# LOC106586369 60 kDa heat shock protein, mitochondrial in Salmo salar [A0A1S3PN43]

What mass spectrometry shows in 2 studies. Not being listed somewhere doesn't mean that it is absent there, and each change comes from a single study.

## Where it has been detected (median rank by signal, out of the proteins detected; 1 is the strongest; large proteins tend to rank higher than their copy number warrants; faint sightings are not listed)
medulla oblongata: rank 260 of 9100 (1 study)
pituitary gland: rank 260 of 9400 (1 study)
telencephalon: rank 280 of 9700 (1 study)
optic tectum: rank 290 of 9400 (1 study)
cerebellum: rank 370 of 9300 (1 study)
skin mucus: rank 280 of 860 (1 study)